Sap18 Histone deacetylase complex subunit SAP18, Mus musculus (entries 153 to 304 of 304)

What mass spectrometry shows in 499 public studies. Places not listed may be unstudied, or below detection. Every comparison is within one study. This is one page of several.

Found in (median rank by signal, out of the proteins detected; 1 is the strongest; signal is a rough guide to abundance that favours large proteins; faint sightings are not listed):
retinal progenitor cells — #1800 of 4700 (1 study)
brain endothelial cells — #1900 of 4900 (4 studies, 450 to 3000)
lung fibroblasts — #2300 of 7100 (1 study)
embryo — #2000 of 5400 (2 studies, 1200 to 2800)
Hoxb8-derived macrophages — #1800 of 4300 (1 study)
subcutaneous white adipose tissue — #2300 of 6900 (2 studies, 2200 to 2300)
liver sinusoidal endothelial cells — #2200 of 6500 (1 study)
proximal colon — #2100 of 5900 (1 study)
liver — #2100 of 5700 (50 studies, middle half 1800 to 2800)
embryo head — #2400 of 7400 (1 study)
hypothalamus — #2400 of 7100 (2 studies, 2300 to 2400)
distal colon — #2200 of 6000 (1 study)
blood myeloid cells — #2200 of 6000 (1 study)
kidney — #2200 of 6200 (12 studies, middle half 1700 to 2800)
bone marrow neutrophils — #1800 of 4000 (3 studies, 950 to 2500)
cecal submucosal edema — #1300 of 2100 (1 study)
pancreas — #2500 of 7400 (2 studies, 2200 to 2800)
subcutaneous adipose tissue — #2700 of 8700 (1 study)
cancer-associated fibroblasts — #2200 of 5500 (1 study)
dorsal root ganglion — #2800 of 8800 (2 studies, 2700 to 3000)
ML-1 cells — #2500 of 7000 (1 study)
mesangial cells — #1800 of 3500 (1 study)
visceral adipose tissue — #2800 of 8700 (1 study)
bone marrow-derived dendritic cells — #1600 of 2900 (2 studies, 1200 to 2000)
immortalized macrophages — #2100 of 4900 (1 study)
B16-F10 cells — #2600 of 7400 (1 study)
CLU177 cells — #2000 of 4100 (1 study)
back skin — #1800 of 3600 (1 study)
epididymal white adipose tissue — #2300 of 5500 (4 studies, 1500 to 2900)
lung tumor-derived cells — #1400 of 2000 (1 study)
heart left ventricle — #2000 of 4000 (2 studies, 1000 to 2900)
brain — #2400 of 5900 (25 studies, middle half 1800 to 3100)
MIN6 cells — #2900 of 8300 (1 study)
KP-1 cells — #1900 of 3600 (1 study)
Purkinje cells — #1700 of 2600 (1 study)
colon epithelial cells — #2200 of 4700 (5 studies, 1100 to 2700)
superior mesenteric artery — #1600 of 2400 (1 study)
striatum — #2600 of 6100 (6 studies, 1600 to 3300)
cortical thymic epithelial cells — #1800 of 2900 (1 study)
diaphragm — #2600 of 6100 (1 study)
glomerular endothelial cells — #2100 of 4000 (1 study)
blastocyst — #2200 of 4400 (3 studies, 1400 to 3100)
cortical cultures (Mus musculus with Human alphaherpesvirus 1) — #2200 of 4100 (1 study)
neuroblastoma tumor — #3100 of 8200 (2 studies, 2900 to 3200)
lens — #1900 of 3200 (1 study)
heart — #2300 of 4500 (10 studies, middle half 1800 to 2900)
brown adipose tissue — #2500 of 5300 (5 studies, 2100 to 2900)
jejunum — #2500 of 5400 (3 studies, 1800 to 2800)
tendon — #2100 of 3600 (1 study)
hippocampus — #2600 of 5700 (16 studies, middle half 1900 to 3600)
sciatic nerve — #3000 of 7100 (2 studies, 2600 to 3400)
embryonic cerebral cortex — #2800 of 6200 (2 studies, 2500 to 3200)
left ventricle — #2500 of 5000 (2 studies, 2400 to 2600)
preosteoclasts — #2700 of 5600 (1 study)
osteoclasts — #2100 of 3400 (1 study)
soleus muscle — #2500 of 4600 (2 studies, 2400 to 2600)
cerebral cortex — #3000 of 6600 (7 studies, 1100 to 3400)
alveolar macrophages — #2400 of 4000 (1 study)
kidney glomerulus — #3500 of 8800 (1 study)
reprogrammed hepatocytes — #2300 of 3800 (1 study)
cecum — #2500 of 4200 (1 study)
circle of Willis — #2400 of 4000 (1 study)
colon (Mus musculus with Citrobacter rodentium) — #2600 of 4700 (1 study)
C2C12 cells — #3300 of 7200 (1 study)
sperm — #2600 of 4200 (1 study)
glomeruli — #3900 of 9700 (1 study)
Pfa1 cells — #2600 of 4100 (1 study)
spleen T cells — #2300 of 3300 (1 study)
aorta — #2800 of 4600 (2 studies, 2500 to 3000)
MII oocytes — #3000 of 5200 (2 studies, 2400 to 3600)
peritoneal macrophages — #3400 of 6800 (1 study)
small intestine — #3300 of 6000 (2 studies, 2800 to 3900)
calvarial osteoblasts — #3100 of 4800 (1 study)
pericytes — #3200 of 5000 (1 study)
podocytes — #3300 of 5500 (2 studies, 1900 to 4700)
hippocampal neurons — #4100 of 8000 (1 study)
mini-oocytes — #3600 of 6000 (1 study)
kidney tubules — #4100 of 6600 (1 study)
adipose tissue — #4500 of 6500 (1 study)

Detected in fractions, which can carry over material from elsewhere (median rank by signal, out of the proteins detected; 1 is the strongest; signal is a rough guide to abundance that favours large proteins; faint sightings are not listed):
pluripotent stem cells, chromatin — #41 of 5600 (1 study)
liver, pericentric heterochromatin — #99 of 2100 (1 study)
embryonic fibroblasts, chromatin gradient fraction 3 — #120 of 990 (1 study)
brain, nucleus — #240 of 3100 (1 study)
pachytene/diplotene/diakinesis spermatocytes, chromatin — #210 of 2000 (1 study)
leptotene/zygotene spermatocytes, chromatin — #190 of 1700 (1 study)
embryonic fibroblasts, chromatin gradient fraction 2 — #210 of 1900 (1 study)
liver, nucleus — #270 of 2800 (1 study)
embryonic stem cells, acid-extracted histones — #180 of 1200 (1 study)
mesothelial cells, membranes — #440 of 6000 (1 study)
embryonic stem cells, nucleus — #370 of 3600 (2 studies, 280 to 450)
embryonic stem cells, chromatin — #360 of 3200 (5 studies, 160 to 840)
embryonic stem cells, mitotic chromosomes — #380 of 3100 (1 study)
prostate dorsolateral lobe, extracellular matrix — #260 of 1200 (1 study)
brain, pericentric heterochromatin — #410 of 2800 (1 study)
small intestinal epithelial cells, membranes — #640 of 6400 (1 study)
early differentiated embryonic stem cells, chromatin — #550 of 4200 (1 study)
embryonic stem cells, nuclear extract — #500 of 3200 (2 studies)
epiblast stem cells, chromatin — #560 of 4000 (1 study)
C2C12 cells, nucleus — #940 of 5800 (1 study)
retina, membranes — #820 of 4200 (1 study)
hepatic stellate cells, membranes — #810 of 3900 (1 study)
retina outer nuclear layer, outer nuclear layer — #830 of 3200 (1 study)
small intestinal epithelial cells, cytosol — #1200 of 4900 (1 study)
stem cells, chromatin — #1100 of 4300 (1 study)
bone marrow, membranes — #1500 of 8500 (1 study)
mesothelial cells, cytosol — #1100 of 4200 (1 study)
bone marrow neutrophils, neutrophil extracellular traps — #1200 of 4600 (1 study)
bone marrow, cytoplasm — #1900 of 7300 (1 study)
cortical neuron soma, soma — #1700 of 5800 (1 study)
liver, nuclear extract — #1900 of 6500 (1 study)
kidney, nuclear extract — #2100 of 7200 (1 study)

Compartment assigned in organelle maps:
nucleus, non-chromatin — E14TG2a cells

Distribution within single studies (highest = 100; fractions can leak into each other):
blastocyst 100, morula 63, 8-cell embryo 60, 4-cell embryo 59, down to MII oocytes 35
liver pericentric heterochromatin 100, brain nucleus 39, liver nucleus 27, brain pericentric heterochromatin 14
microglia 100, BV-2 cells 31, cultured microglia 20
paw skin 100, dorsal root ganglion 16, dorsal spinal cord 12
fractions of neural stem cells: nucleus 100, whole 16, cytosol 7
cerebellum 100, olfactory bulb 76, tectum 60, hippocampus 58, down to septum 47

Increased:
3T3-L1 adipocytes differentiated in culture | Lactobacillus reuteri lysate vs untreated, day 2 of differentiation | 1.8x (n=4)
splenic follicular B cells from mice, sorted and activated in culture with anti-IgM and IL-4 for 24 h | Myc knockout vs control | 1.7x (n=3)
mouse embryonic fibroblasts and early iPSC colonies during reprogramming with Yamanaka factors | CYLD-deficient vs wild-type, day 4 of reprogramming | 2x (n=3)
mouse embryonic fibroblast (MEF) cells | osmotic stress (sucrose 450 mosm/L, 24 h) vs control medium, both mock transfected | 1.8x (n=5)
mouse embryonic fibroblast (MEF) cells | osmotic stress (sucrose 450 mosm/L, 24 h) vs control medium, both Bpgm knockdown | 1.6x (n=5)
prostate tissue of mice | hormone pellet (8 weeks) vs untreated | 5.1x (n=7)

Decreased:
primary B cells from mouse lymph nodes, activated in culture | LPS + IL-4 stimulation vs naive | 1.6x (n=3)
brain of C57BL/6J mice | 4 weeks vs 1 week of age | 1.7x (n=9)
cerebellum of adult mice | insulin glargine vs vehicle, in Atm knockout | 2.1x (n=3)
mouse EPP2 pancreatic cancer cells with doxycycline-induced Cas9 | Ctu1 knockout vs control, both with 50 nM rapamycin | 2x (n=5)
mouse EPP2 pancreatic cancer cells with doxycycline-induced Cas9 | Elp3 knockout vs control, both with 50 nM rapamycin | 1.8x (n=5)
mouse EPP2 pancreatic cancer cells with doxycycline-induced Cas9 | 50 nM rapamycin (40 h) vs DMSO in Ctu1 knockout cells | 2.1x (n=5)
mouse EPP2 pancreatic cancer cells with doxycycline-induced Cas9 | 50 nM rapamycin (40 h) vs DMSO in Elp3 knockout cells | 1.8x (n=5)
inguinal white adipose tissue of adult male C57BL/6J mice | high-fat diet-induced obesity vs chow-fed control | 1.7x (n=5)
kidney of C57BL/6J mice | 4 weeks vs 1 week of age | 1.8x (n=10)
whole lenses of postnatal day 1 C57BL/6J mice vs whole lenses of embryonic day 15.5 C57BL/6J mice | postnatal day 1 vs embryonic day 15.5, wild type | 1.4x (n=3)
quiescent primary lung fibroblasts from mice, grown to confluence in culture | 32 °C vs 37 °C, both in 350 mOsm/l medium | 1.4x (n=2)
matrix vesicles isolated from extracellular matrix of MC3T3-E1 mouse osteoblast cultures | day 21 vs day 7 of osteogenic differentiation | 5.3x (n=3)
oocytes isolated from mouse ovaries | postnatal day 5 vs day 2 | 1.5x (n=6)
oocytes isolated from mouse ovaries | postnatal day 15 vs day 10 | 1.8x (n=6)
pancreatic islets of female mice | beta-cell Vps41 knockout vs floxed control | 1.6x (n=3)
flow-sorted splenic CD4+ T cells from Plasmodium chabaudi-infected mice at day 6 of infection | activated (CD11a-positive) vs control (CD11a-negative) CD4+ T cells, in P2rx7 knockout mice | 2.1x (n=3)
superior mesenteric artery of 14-week-old mice | smooth muscle-specific LRP1 knockout vs wild type | 1.8x (n=4)

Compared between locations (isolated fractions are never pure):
Mus musculus | brain capillary fraction vs whole brain lysate | 2.5x higher (n=4)
Mus musculus | isolated brain endothelial cells vs full brain tissue | 2.1x higher (n=4)
Mus musculus | GFP-positive interneurons vs GFP-negative cells, both sham | 1.6x higher (n=6)
fractions of E14 mouse embryonic stem cells | nuclear extract vs cytosolic fraction | 6.2x higher (n=2)
Mus musculus | Lgr5-high cells vs Lgr5-low cells | 1.8x higher (n=12)
Mus musculus nuclear extract | lung vs liver, ZT7 | 2.3x lower (n=3)
mouse neural stem cells | nucleus vs whole cell input | 6.5x higher (n=4)
mouse neural stem cells | nucleus vs cytosol | 15x higher (n=4)
Mus musculus | outer nuclear layer vs photoreceptor segments, in control mice | 8.7x higher (n=6)
Mus musculus T-cell blasts | TIS vs parental cell lysate | 3.8x lower (n=3)
Mus musculus T-cell blasts | exosomes vs parental cell lysate | 3x lower (n=3)